## CKAP4 Cytoskeleton associated protein 4 in Sus scrofa [F1SPP8]

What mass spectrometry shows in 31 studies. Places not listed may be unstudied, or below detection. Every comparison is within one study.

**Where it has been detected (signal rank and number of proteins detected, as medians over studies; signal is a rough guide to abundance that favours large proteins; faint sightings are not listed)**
  anterior pituitary cells — #24 of 6400 (1 study)
  granulosa cells — #43 of 3700 (2 studies, 27 to 59)
  IPEC-J2 cells — #34 of 2000 (1 study)
  endometrium — #62 of 5100 (1 study)
  IPEC-J2 cells (Sus scrofa with Salmonella enterica) — #46 of 2100 (1 study)
  articular cartilage — #32 of 520 (1 study)
  bladder urothelium — #47 of 490 (1 study)
  pancreas — #200 of 6500 (2 studies, 190 to 220)
  pancreatic ductal organoids — #230 of 8300 (1 study)
  airway leukocytes — #130 of 2400 (1 study)
  liver — #220 of 5600 (1 study)
  proximal colon — #320 of 3500 (1 study)
  left atrium — #450 of 5200 (1 study)
  breast — #300 of 2200 (1 study)
  lung upper lobe — #350 of 2900 (1 study)
  lung lower lobe — #370 of 3200 (1 study)
  right atrium — #500 of 5200 (1 study)
  cecum — #420 of 3500 (1 study)
  stomach pylorus — #440 of 3000 (1 study)
  ileum — #500 of 3300 (1 study)
  distal colon — #510 of 3200 (1 study)
  longissimus dorsi muscle — #640 of 5100 (1 study)
  right ventricle — #660 of 5000 (1 study)
  jejunum (Sus scrofa domesticus with Porcine epidemic diarrhea virus) — #360 of 1300 (1 study)
  lung — #690 of 4200 (2 studies, 360 to 1000)
  left ventricle — #760 of 5000 (1 study)
  jejunum — #430 of 1300 (1 study)
  lung — #630 of 2800 (2 studies, 290 to 980)
  skeletal muscle — #440 of 780 (1 study)
  kidney — #920 of 3300 (1 study)
  duodenum — #940 of 3500 (1 study)
  peripheral blood mononuclear cells — #860 of 2800 (1 study)
  heart left ventricle — #1000 of 3500 (1 study)
  heart — #1100 of 2400 (1 study)
  jejunum — #1400 of 3500 (1 study)
  skeletal muscle — #1300 of 3000 (1 study)
  glomerulus — #890 of 1400 (1 study)
  stomach fundus — #1300 of 2400 (1 study)
  cerebral cortex — #2000 of 4600 (1 study)
  caudate nucleus — #3300 of 5100 (1 study)

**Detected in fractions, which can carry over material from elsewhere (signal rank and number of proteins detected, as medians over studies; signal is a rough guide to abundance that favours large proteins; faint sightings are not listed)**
  gastric parietal cells, stimulation-associated vesicles — #220 of 2400 (1 study)
  gastric parietal cells, tubulovesicles — #370 of 2400 (1 study)

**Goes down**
  backfat of Ningxiang barrow pigs | 240 days vs 60 days of age | 1.5× (n=3)
  longissimus dorsi muscle of large-body Lijiang pigs | 6 months vs 0 months old, large-body Lijiang pigs | 3.9× (n=3)
  longissimus dorsi muscle of small-body Lijiang pigs | 6 months vs 0 months old, small-body Lijiang pigs | 5.8× (n=3)

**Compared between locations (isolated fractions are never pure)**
  gastrointestinal mucus of adult pig | jejunum vs proximal colon | 1.4× lower (n=3)